Title: Transmembrane protein 127 (Tmem127) in Mus musculus [Q8BGP5]

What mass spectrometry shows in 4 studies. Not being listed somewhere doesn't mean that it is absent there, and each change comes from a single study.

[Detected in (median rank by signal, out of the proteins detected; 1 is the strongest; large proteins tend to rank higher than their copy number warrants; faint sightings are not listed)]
- primary neurons; rank 3000 of 9200 (1 study)

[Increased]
- membrane fraction of bone marrow cells from INR leukemic mice co-cultured with bone marrow endothelial cells | Compound 27 Elovl1 inhibitor (7 days) vs vehicle | 2.8x (n=3)
- L3-5 dorsal root ganglia of 12-week-old male mice | spared nerve injury vs sham, 14 days after surgery | 1.9x (n=5)
- cultured primary mouse mast cells | IL-4 vs untreated | 2.8x (n=4)
- cultured primary mouse mast cells | IgE and IL-4 vs untreated | 2.9x (n=4)
- cultured primary mouse mast cells | IL-4 and IL-33 vs untreated | 5.2x (n=4)
- cultured primary mouse mast cells | IgE, IL-4 and IL-33 vs untreated | 6.2x (n=4)

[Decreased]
- cultured primary mouse mast cells | IgE and IL-33 vs untreated | quantified only in untreated (n=4)

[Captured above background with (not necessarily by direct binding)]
- biotinylated proteins captured from hippocampal CA1 pyramidal neurons of mice | PSD95 intrabody-TurboID vs control TurboID, AppNL-G-F mice, 1 month | quantified only in APP 1m PSD95 (n=4)
- biotinylated proteins captured from hippocampal CA1 pyramidal neurons of mice | PSD95 intrabody-TurboID vs control TurboID, AppNL-G-F mice, 6 months | quantified only in APP 6m PSD95 (n=4)